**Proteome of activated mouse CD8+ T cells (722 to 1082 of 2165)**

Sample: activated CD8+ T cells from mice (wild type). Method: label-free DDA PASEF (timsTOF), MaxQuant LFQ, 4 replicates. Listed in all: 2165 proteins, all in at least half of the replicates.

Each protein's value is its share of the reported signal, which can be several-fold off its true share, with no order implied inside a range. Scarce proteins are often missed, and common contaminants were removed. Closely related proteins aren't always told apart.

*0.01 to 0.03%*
- Very long-chain specific acyl-CoA dehydrogenase, mitochondrial (Acadvl)
- Acetyl-CoA acetyltransferase, cytosolic (Acat2)
- Apoptotic chromatin condensation inducer in the nucleus (Acin1)
- Long-chain-fatty-acid--CoA ligase 4 (Acsl4)
- Actin-like protein 6A (Actl6a)
- Alpha-centractin (Actr1a)
- ADP-ribosylhydrolase ARH1 (Adprh)
- Aminoacyl tRNA synthase complex-interacting multifunctional protein 2 (Aimp2)
- A-kinase anchor protein 8 (Akap8)
- Aldo-keto reductase family 1 member A1 (Akr1a1)
- Fructose-bisphosphate aldolase C (Aldoc)
- Annexin A5 (Anxa5)
- AP-2 complex subunit beta (Ap2b1)
- DNA repair nuclease/redox regulator APEX1 (Apex1)
- Apoptosis inhibitor 5 (Api5)
- DNA dC->dU-editing enzyme APOBEC-3 (Apobec3)
- Coatomer subunit delta (Arcn1)
- ADP-ribosylation factor 4 (Arf4)
- ADP-ribosylation factor 5 (Arf5)
- ADP-ribosylation factor-like protein 3 (Arl3)
- cAMP-regulated phosphoprotein 19 (Arpp19)
- ATPase family AAA domain-containing protein 3A (Atad3a)
- Atlastin-3 (Atl3)
- Sarcoplasmic/endoplasmic reticulum calcium ATPase 2 (Atp2a2)
- ATP synthase peripheral stalk subunit d, mitochondrial (Atp5pd)
- V-type proton ATPase catalytic subunit A (Atp6v1a)
- V-type proton ATPase subunit E 1 (Atp6v1e1)
- Ataxin-2-like protein (Atxn2l)
- Beta-2-microglobulin (B2m)
- Brain acid soluble protein 1 (Basp1)
- B-cell receptor-associated protein 31 (Bcap31)
- Bcl-2-associated transcription factor 1 (Bclaf1)
- Biliverdin reductase A (Blvra)
- eIF5-mimic protein 2 (Bzw1)
- Cysteine--tRNA ligase, cytoplasmic (Cars1)
- T-cell surface antigen CD2 (Cd2)
- T-cell surface glycoprotein CD8 beta chain (Cd8b)
- Translation initiation factor eIF2 assembly protein (Cdc123)
- CUGBP Elav-like family member 2 (Celf2)
- Craniofacial development protein 1 (Cfdp1)
- MICOS complex subunit Mic19 (Chchd3)
- Chromodomain-helicase-DNA-binding protein 4 (Chd4)
- Cysteine and histidine-rich domain-containing protein 1 (Chordc1)
- CDGSH iron-sulfur domain-containing protein 1 (Cisd1)
- Chloride intracellular channel protein 4 (Clic4)
- Clathrin light chain A (Clta)
- UMP-CMP kinase (Cmpk1)
- Coatomer subunit alpha (Copa)
- Coatomer subunit beta (Copb1)
- Coatomer subunit beta' (Copb2)
- Coatomer subunit gamma-1 (Copg1)
- COP9 signalosome complex subunit 4 (Cops4)
- COP9 signalosome complex subunit 8 (Cops8)
- Coatomer subunit zeta-1 (Copz1)
- Coactosin-like protein (Cotl1)
- Cytochrome c oxidase subunit 6B1 (Cox6b1)
- Copine-1 (Cpne1)
- Copine-3 (Cpne3)
- Cytokine receptor-like factor 3 (Crlf3)
- Cold shock domain-containing protein E1 (Csde1)
- Tyrosine-protein kinase CSK (Csk)
- Casein kinase II subunit alpha (Csnk2a1)
- Casein kinase II subunit beta (Csnk2b)
- Cleavage stimulation factor subunit 2 (Cstf2)
- CTP synthase 1 (Ctps1)
- Cytochrome b5 (Cyb5a)
- Cytochrome c1, heme protein, mitochondrial (Cyc1)
- Dolichyl-diphosphooligosaccharide--protein glycosyltransferase subunit DAD1 (Dad1)
- m7GpppX diphosphatase (Dcps)
- Dynactin subunit 2 (Dctn2)
- ATP-dependent RNA helicase DDX18 (Ddx18)
- ATP-dependent RNA helicase DDX19A (Ddx19a)
- Probable ATP-dependent RNA helicase DDX27 (Ddx27)
- Probable ATP-dependent RNA helicase DDX46 (Ddx46)
- Probable ATP-dependent RNA helicase DDX6 (Ddx6)
- Dihydrolipoyl dehydrogenase, mitochondrial (Dld)
- DnaJ homolog subfamily C member 7 (Dnajc7)
- DNA (cytosine-5)-methyltransferase 1 (Dnmt1)
- Dipeptidyl peptidase 3 (Dpp3)
- Developmentally-regulated GTP-binding protein 1 (Drg1)
- Cytoplasmic dynein 1 heavy chain 1 (Dync1h1)
- 3-beta-hydroxysteroid-Delta(8),Delta(7)-isomerase (Ebp)
- Enoyl-CoA hydratase, mitochondrial (Echs1)
- Enoyl-CoA delta isomerase 1, mitochondrial (Eci1)
- Endothelial differentiation-related factor 1 (Edf1)
- Eukaryotic translation elongation factor 1 epsilon-1 (Eef1e1)
- Eukaryotic translation initiation factor 1 (Eif1/Eif1b)
- Eukaryotic translation initiation factor 2A (Eif2a)
- Eukaryotic translation initiation factor 5 (Eif5)
- Zinc phosphodiesterase ELAC protein 2 (Elac2)
- Engulfment and cell motility protein 1 (Elmo1)
- Elongin-B (Elob)
- Emerin (Emd)
- Echinoderm microtubule-associated protein-like 4 (Eml4)
- Endoplasmic reticulum aminopeptidase 1 (Erap1)
- DNA excision repair protein ERCC-6-like (Ercc6l)
- Endoplasmic reticulum resident protein 29 (Erp29)
- Endoplasmic reticulum resident protein 44 (Erp44)
- S-formylglutathione hydrolase (Esd)
- Electron transfer flavoprotein subunit alpha, mitochondrial (Etfa)
- Electron transfer flavoprotein subunit beta (Etfb)
- Ena/VASP-like protein (Evl)
- Exosome complex component RRP41 (Exosc4)
- Fatty acyl-CoA reductase 1 (Far1)
- Phenylalanine--tRNA ligase alpha subunit (Farsa)
- Pre-mRNA 3'-end-processing factor FIP1 (Fip1l1)
- Filamin-A (Flna)
- Formin-like protein 1 (Fmnl1)
- Glucose-6-phosphate 1-dehydrogenase X (G6pdx)
- H/ACA ribonucleoprotein complex subunit 1 (Gar1)
- ATPase GET3 (Get3)
- Golgi-associated plant pathogenesis-related protein 1 (Glipr2)
- Lactoylglutathione lyase (Glo1)
- Glyoxalase domain-containing protein 4 (Glod4)
- Glutaredoxin-3 (Glrx3)
- Glutaminase kidney isoform, mitochondrial (Gls)
- Guanine nucleotide-binding protein G(i) subunit alpha-3 (Gnai3)
- Guanine nucleotide-binding protein G(I)/G(S)/G(O) subunit gamma-2 (Gng2)
- Glucosamine-6-phosphate deaminase 1 (Gnpda1)
- H-2 class I histocompatibility antigen, D-37 alpha chain (H2-T23)
- Trifunctional enzyme subunit alpha, mitochondrial (Hadha)
- Trifunctional enzyme subunit beta, mitochondrial (Hadhb)
- Host cell factor 1 (Hcfc1)
- Vigilin (Hdlbp)
- 3-hydroxyisobutyrate dehydrogenase, mitochondrial (Hibadh)
- Hexokinase-1 (Hk1)
- Heterogeneous nuclear ribonucleoprotein L-like (Hnrnpll)
- Heterogeneous nuclear ribonucleoprotein U-like protein 1 (Hnrnpul1)
- Heterochromatin protein 1-binding protein 3 (Hp1bp3)
- Very-long-chain 3-oxoacyl-CoA reductase (Hsd17b12)
- Heat shock 70 kDa protein 14 (Hspa14)
- Hsp70-binding protein 1 (Hspbp1)
- Isoleucine--tRNA ligase, cytoplasmic (Iars1)
- Isocitrate dehydrogenase [NADP], mitochondrial (Idh2)
- DNA-binding protein Ikaros (Ikzf1)
- Interleukin-2 receptor subunit alpha (Il2ra)
- Interleukin enhancer-binding factor 2 (Ilf2)
- U3 small nucleolar ribonucleoprotein protein IMP3 (Imp3)
- Inositol monophosphatase 1 (Impa1)
- Importin-9 (Ipo9)
- Inosine triphosphate pyrophosphatase (Itpa)
- Voltage-gated potassium channel subunit beta-2 (Kcnab2)
- Linker for activation of T-cells family member 1 (Lat)
- Lymphocyte cytosolic protein 2 (Lcp2)
- DNA ligase 1 (Lig1)
- Vesicular integral-membrane protein VIP36 (Lman2)
- Leucine-rich PPR motif-containing protein, mitochondrial (Lrpprc)
- Protein LSM12 (Lsm12)
- U6 snRNA-associated Sm-like protein LSm2 (Lsm2)
- Luc7-like protein 3 (Luc7l3)
- Protein MAK16 homolog (Mak16)
- Microtubule-associated protein 4 (Map4)
- Methionine--tRNA ligase, cytoplasmic (Mars1)
- Muscleblind-like protein 1 (Mbnl1/Mbnl2)
- Malignant T-cell-amplified sequence 1 (Mcts1/Mcts2)
- Mannosyl-oligosaccharide glucosidase (Mogs)
- Methylthioribose-1-phosphate isomerase (Mri1)
- Large ribosomal subunit protein bL12m (Mrpl12)
- mRNA turnover protein 4 homolog (Mrto4)
- DNA mismatch repair protein Msh2 (Msh2)
- DNA mismatch repair protein Msh6 (Msh6)
- Methylsterol monooxygenase 1 (Msmo1)
- S-methyl-5'-thioadenosine phosphorylase (Mtap)
- Exosome RNA helicase MTR4 (Mtrex)
- Diphosphomevalonate decarboxylase (Mvd)
- MYG1 exonuclease (Myg1)
- Myosin light chain 1/3, skeletal muscle isoform (Myl1/Myl3)
- Unconventional myosin-Ig (Myo1g)
- N-alpha-acetyltransferase 10 (Naa10/Naa11)
- N-alpha-acetyltransferase 15, NatA auxiliary subunit (Naa15)
- N-alpha-acetyltransferase 50 (Naa50)
- Nicotinamide phosphoribosyltransferase (Nampt)
- Alpha-soluble NSF attachment protein (Napa)
- Condensin complex subunit 2 (Ncaph)
- Nuclear cap-binding protein subunit 1 (Ncbp1)
- Protein NDRG1 (Ndrg1)
- Cytochrome c oxidase subunit NDUFA4 (Ndufa4)
- NADH dehydrogenase [ubiquinone] 1 beta subcomplex subunit 10 (Ndufb10)
- NADH-ubiquinone oxidoreductase 75 kDa subunit, mitochondrial (Ndufs1)
- Nuclear factor NF-kappa-B p105 subunit (Nfkb1)
- NFU1 iron-sulfur cluster scaffold homolog, mitochondrial (Nfu1)
- Na(+)/H(+) exchange regulatory cofactor NHE-RF1 (Nherf1)
- Notchless protein homolog 1 (Nle1)
- Glycylpeptide N-tetradecanoyltransferase 1 (Nmt1)
- U3 small nucleolar RNA-associated protein NOL7 (Nol7)
- H/ACA ribonucleoprotein complex subunit 3 (Nop10)
- Nucleoplasmin-3 (Npm3)
- NSFL1 cofactor p47 (Nsfl1c)
- 5'(3')-deoxyribonucleotidase, cytosolic type (Nt5c)
- NudC domain-containing protein 1 (Nudcd1)
- Cleavage and polyadenylation specificity factor subunit 5 (Nudt21)
- Nuclear mitotic apparatus protein 1 (Numa1)
- Nuclear pore complex protein Nup133 (Nup133)
- Nuclear pore glycoprotein p62 (Nup62)
- Nuclear pore complex protein Nup93 (Nup93)
- Obg-like ATPase 1 (Ola1)
- Dynamin-like GTPase OPA1, mitochondrial (Opa1)
- Osteoclast-stimulating factor 1 (Ostf1)
- Succinyl-CoA:3-ketoacid coenzyme A transferase 1, mitochondrial (Oxct1)
- Prolyl 4-hydroxylase subunit alpha-1 (P4ha1)
- Platelet-activating factor acetylhydrolase IB subunit alpha2 (Pafah1b2)
- Platelet-activating factor acetylhydrolase IB subunit alpha1 (Pafah1b3)
- Poly [ADP-ribose] polymerase 1 (Parp1)
- Protein PBDC1 (Pbdc1)
- Programmed cell death protein 10 (Pdcd10)
- Programmed cell death protein 4 (Pdcd4)
- Prefoldin subunit 2 (Pfdn2)
- 6-phosphogluconolactonase (Pgls)
- Glycerol-3-phosphate phosphatase (Pgp)
- Phospholipase A-2-activating protein (Plaa)
- Putative phospholipase B-like 2 (Plbd2)
- RNA-binding protein PNO1 (Pno1)
- DNA-directed RNA polymerases I, II, and III subunit RPABC1 (Polr2e)
- Inorganic pyrophosphatase 2, mitochondrial (Ppa2)
- Protein phosphatase methylesterase 1 (Ppme1)
- Serine/threonine-protein phosphatase PP1-beta catalytic subunit (Ppp1cb)
- Protein phosphatase 1 regulatory subunit 7 (Ppp1r7)
- Serine/threonine-protein phosphatase 4 catalytic subunit (Ppp4c)
- Serine/threonine-protein phosphatase 5 (Ppp5c)
- Peroxiredoxin-5, mitochondrial (Prdx5)
- U4/U6 small nuclear ribonucleoprotein Prp31 (Prpf31)
- U4/U6 small nuclear ribonucleoprotein Prp4 (Prpf4)
- Pre-mRNA-processing factor 40 homolog A (Prpf40a)
- Ribose-phosphate pyrophosphokinase 1 (Prps1)
- Ribose-phosphate pyrophosphokinase 2 (Prps2)
- Proteasome subunit beta type-10 (Psmb10)
- Proteasome subunit beta type-6 (Psmb6)
- Proteasome subunit beta type-9 (Psmb9)
- 26S proteasome non-ATPase regulatory subunit 5 (Psmd5)
- 26S proteasome non-ATPase regulatory subunit 8 (Psmd8)
- Paraspeckle component 1 (Pspc1)
- Parathymosin (Ptms)
- Tyrosine-protein phosphatase non-receptor type 1 (Ptpn1)
- Pseudouridylate synthase 7 homolog (Pus7)
- Uncharacterized protein C11orf98 homolog (Q9D937)
- Dihydropteridine reductase (Qdpr)
- Ras-related protein Rab-14 (Rab14)
- Ras-related protein Rab-18 (Rab18)
- Ras-related protein Rab-1B (Rab1b)
- Ras-related protein Rab-27A (Rab27a)
- Ras-related protein Rab-8A (Rab8a)
- Ras-related protein Rab-8B (Rab8b)
- UV excision repair protein RAD23 homolog B (Rad23b)
- E3 SUMO-protein ligase RanBP2 (Ranbp2)
- Recombining binding protein suppressor of hairless (Rbpj)
- Regulator of chromosome condensation (Rcc1)
- Radixin (Rdx)
- Oligoribonuclease, mitochondrial (Rexo2)
- Replication factor C subunit 2 (Rfc2)
- Replication factor C subunit 4 (Rfc4)
- Chaperone Ric-8A (Ric8a)
- E3 ubiquitin-protein ligase RNF213 (Rnf213)
- mRNA cap guanine-N(7) methyltransferase (Rnmt)
- Aminopeptidase B (Rnpep)
- Replication protein A 32 kDa subunit (Rpa2)
- Ribosomal protein eL22-like 1 (Rpl22l1)
- Ribosomal protein S6 kinase alpha-1 (Rps6ka1)
- Ras-related protein R-Ras2 (Rras2)
- Ribosome-binding protein 1 (Rrbp1)
- Ribonucleoside-diphosphate reductase subunit M2 (Rrm2)
- Ribosomal RNA processing protein 1 homolog B (Rrp1b)
- Phosphatidylinositol-3-phosphatase SAC1 (Sacm1l)
- Scaffold attachment factor B1 (Safb)
- Sorting and assembly machinery component 50 homolog (Samm50)
- SAM and SH3 domain-containing protein 3 (Sash3)
- DNA-binding protein SATB1 (Satb1)
- Secretory carrier-associated membrane protein 3 (Scamp3)
- Protein SEC13 homolog (Sec13)
- Vesicle-trafficking protein SEC22b (Sec22b)
- Protein transport protein Sec61 subunit alpha isoform 1 (Sec61a1)
- Septin-6 (Septin6)
- Splicing factor 3B subunit 4 (Sf3b4)
- Sideroflexin-1 (Sfxn1)
- Sideroflexin-3 (Sfxn3)
- SH3 domain-containing kinase-binding protein 1 (Sh3kbp1)
- Monocarboxylate transporter 4 (Slc16a3)
- Neutral amino acid transporter B(0) (Slc1a5)
- High affinity cationic amino acid transporter 1 (Slc7a1)
- SAFB-like transcription modulator (Sltm)
- Small acidic protein (Smap)
- SWI/SNF-related matrix-associated actin-dependent regulator of chromatin subfamily A member 5 (Smarca5)
- SWI/SNF complex subunit SMARCC1 (Smarcc1)
- Structural maintenance of chromosomes protein 4 (Smc4)
- Spermine synthase (Sms)
- WD40 repeat-containing protein SMU1 (Smu1)
- U5 small nuclear ribonucleoprotein 200 kDa helicase (Snrnp200)
- Sorting nexin-1 (Snx1)
- Sorting nexin-5 (Snx5)
- Superoxide dismutase [Cu-Zn] (Sod1)
- Superoxide dismutase [Mn], mitochondrial (Sod2)
- Sp110 nuclear body protein (Sp110)
- Sperm-associated antigen 7 (Spag7)
- Signal peptidase complex subunit 1 (Spcs1)
- Signal peptidase complex subunit 2 (Spcs2)
- Signal peptidase complex subunit 3 (Spcs3)
- Spectrin alpha chain, non-erythrocytic 1 (Sptan1)
- Sorcin (Sri)
- SRSF protein kinase 1 (Srpk1)
- Signal recognition particle receptor subunit alpha (Srpra)
- Serine/arginine repetitive matrix protein 1 (Srrm1)
- Serrate RNA effector molecule homolog (Srrt)
- Signal transducer and activator of transcription 4 (Stat4)
- Stimulator of interferon genes protein (Sting1)
- Serine/threonine-protein kinase 26 (Stk26)
- Serine/threonine-protein kinase 4 (Stk4)
- Stomatin-like protein 2, mitochondrial (Stoml2)
- Dolichyl-diphosphooligosaccharide--protein glycosyltransferase subunit STT3A (Stt3a)
- Succinate--CoA ligase [GDP-forming] subunit beta, mitochondrial (Suclg2)
- Protein SGT1 homolog (Sugt1)
- Small ubiquitin-related modifier 1 (Sumo1)
- Transcription elongation factor SPT5 (Supt5h)
- Surfeit locus protein 4 (Surf4)
- Antigen peptide transporter 1 (Tap1)
- Antigen peptide transporter 2 (Tap2)
- Tapasin (Tapbp)
- Transcription elongation regulator 1 (Tcerg1)
- Protein-glutamine gamma-glutamyltransferase 2 (Tgm2)
- T-cell-specific guanine nucleotide triphosphate-binding protein 1 (Tgtp1/Tgtp2)
- Thimet oligopeptidase (Thop1)
- THUMP domain-containing protein 1 (Thumpd1)
- Nucleolysin TIAR (Tial1)
- Mitochondrial import inner membrane translocase subunit Tim23 (Timm23)
- Mitochondrial import inner membrane translocase subunit TIM50 (Timm50)
- Transmembrane 9 superfamily member 3 (Tm9sf3)
- Transmembrane emp24 domain-containing protein 2 (Tmed2)
- Transmembrane emp24 domain-containing protein 5 (Tmed5)
- Transmembrane emp24 domain-containing protein 9 (Tmed9)
- Tropomodulin-3 (Tmod3)
- Mitochondrial import receptor subunit TOM20 homolog (Tomm20)
- Mitochondrial import receptor subunit TOM34 (Tomm34)
- DNA topoisomerase 1 (Top1)
- Tumor protein D54 (Tpd52l2)
- Tripeptidyl-peptidase 2 (Tpp2)
- Multifunctional methyltransferase subunit TRM112-like protein (Trmt112)
- CCA tRNA nucleotidyltransferase 1, mitochondrial (Trnt1)
- Elongation factor Ts, mitochondrial (Tsfm)
- Translin (Tsn)
- Translin-associated protein X (Tsnax)
- Tubulin alpha-1C chain (Tuba1c)
- Twinfilin-2 (Twf2)
- Splicing factor U2AF 35 kDa subunit (U2af1)
- U2 snRNP-associated SURP motif-containing protein (U2surp)
- Ubiquitin-associated protein 2-like (Ubap2l)
- Ubiquilin-1 (Ubqln1)
- Nucleolar transcription factor 1 (Ubtf)
- Regulator of nonsense transcripts 1 (Upf1)
- Probable U3 small nucleolar RNA-associated protein 11 (Utp11)
- U3 small nucleolar RNA-associated protein 15 homolog (Utp15)
- U3 small nucleolar RNA-associated protein 18 homolog (Utp18)
- Prefoldin subunit 3 (Vbp1)
- Vacuolar protein sorting-associated protein 35 (Vps35)
- Vacuolar protein sorting-associated protein 4B (Vps4b)
- Ribosome biogenesis protein WDR12 (Wdr12)
- WD repeat-containing protein 43 (Wdr43)
- WD repeat-containing protein 5 (Wdr5)
- WD repeat-containing protein 82 (Wdr82)
- WAS/WASL-interacting protein family member 1 (Wipf1)
- Tyrosine--tRNA ligase, cytoplasmic (Yars1)
- BUB3-interacting and GLEBS motif-containing protein ZNF207 (Znf207)
- Zinc finger protein 593 (Znf593)
- Cytoplasmic 60S subunit biogenesis factor ZNF622 (Znf622)